Title: Rattus norvegicus Myo9b (Unconventional myosin-IXb)

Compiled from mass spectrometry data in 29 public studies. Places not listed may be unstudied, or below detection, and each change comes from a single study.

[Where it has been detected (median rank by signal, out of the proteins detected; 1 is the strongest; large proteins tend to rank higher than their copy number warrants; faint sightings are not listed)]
- biotube graft [no. 840 of 1600 (1 study)]
- oligodendrocyte precursor cells [no. 1200 of 3400 (1 study)]
- NR8383 cells [no. 1800 of 6000 (1 study)]
- INS-1 832/13 cells [no. 1400 of 3200 (1 study)]
- neurointermediate lobe of pituitary [no. 2100 of 7800 (1 study)]
- Sertoli cells [no. 1700 of 4400 (1 study)]
- cardiomyocytes [no. 2100 of 5500 (1 study)]
- PC12 cells [no. 1300 of 1900 (1 study)]
- thymus [no. 1900 of 3800 (1 study)]
- spleen [no. 1600 of 2600 (1 study)]
- kidney [no. 2400 of 5400 (2 studies, 1800 to 3100)]
- spermatids [no. 2500 of 4200 (1 study)]
- spermatocytes [no. 2600 of 4300 (1 study)]
- heart primordium [no. 3400 of 7200 (1 study)]
- hippocampus [no. 3500 of 7300 (2 studies, 3400 to 3600)]
- liver [no. 3300 of 5900 (2 studies, 2100 to 4500)]
- R28 cells [no. 2800 of 4200 (1 study)]
- spinal cord [no. 3500 of 6200 (3 studies, 1600 to 4800)]
- heart [no. 3700 of 6700 (1 study)]
- primitive heart tube [no. 3900 of 7100 (1 study)]
- INS-1E cells [no. 4700 of 10000 (1 study)]
- cultured neuronal cells [no. 3900 of 6300 (1 study)]
- frontal cortex [no. 4100 of 6700 (1 study)]
- testis [no. 3800 of 5600 (1 study)]
- bone marrow mesenchymal stromal cells [no. 4700 of 7300 (1 study)]

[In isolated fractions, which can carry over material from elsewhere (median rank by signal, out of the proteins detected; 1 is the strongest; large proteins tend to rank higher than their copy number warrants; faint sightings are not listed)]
- L6 myoblasts, membranes [no. 1500 of 6200 (1 study)]

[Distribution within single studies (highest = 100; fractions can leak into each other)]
- fractions of INS-1E cells: cytoplasm 100, whole 27, nucleus 7, membranes 5

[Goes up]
- NHE6 knockout vs wild type — hippocampus of young (1.5-month-old) male rats — 1.3-fold (n=7)
- NHE6 knockout vs wild type — hippocampus of 8.5-month-old male rats — 1.3-fold (n=7)
- ATG5 knockout vs wild type — rat PC12 cells (total cell lysate) — 1.8-fold (n=3)

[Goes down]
- 3 days of differentiation vs undifferentiated myoblasts — membrane-enriched fraction of rat L6 myoblast cell line differentiated into myotubes — 1.3-fold (n=3)
- 7-day myotubes vs undifferentiated myoblasts — membrane-enriched fraction of rat L6 myoblast cell line differentiated into myotubes — 1.5-fold (n=3)

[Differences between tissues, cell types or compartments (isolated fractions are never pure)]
- cytoplasm vs total lysate — Rattus norvegicus INS-1E cells — 2.6-fold higher (n=3)
- membrane fraction vs total lysate — Rattus norvegicus INS-1E cells — 6.9-fold lower (n=3)
- nucleus vs total lysate — Rattus norvegicus INS-1E cells — 4.2-fold lower (n=3)

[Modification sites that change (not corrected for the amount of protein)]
- S1138 phosphorylation (Q4W1H3): cyclosporine A (3 days) vs saline vehicle — kidney of Wistar rats — 1.6-fold higher (n=4)
- S1327 phosphorylation (Q63358): hyperosmotic stress vs untreated — differentiated rat L6 myotubes — 5.3-fold higher (n=3)
- S1952 phosphorylation (Q63358): hyperosmotic stress vs untreated — differentiated rat L6 myotubes — 4.8-fold lower (n=3)